Rattus norvegicus Syce1l Synaptonemal complex central element protein 1-like [D4AAR3]

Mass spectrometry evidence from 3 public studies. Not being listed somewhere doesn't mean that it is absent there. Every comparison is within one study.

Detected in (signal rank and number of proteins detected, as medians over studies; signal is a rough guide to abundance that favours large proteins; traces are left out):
  spermatids | no. 530 of 4200 (1 study)
  spermatocytes | no. 790 of 4300 (1 study)
  testis | no. 1600 of 4400 (2 studies, 1300 to 2000)
  Sertoli cells | no. 1700 of 4400 (1 study)

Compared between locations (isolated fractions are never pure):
  Rattus norvegicus | testis vs kidney | quantified only in testis (n=4)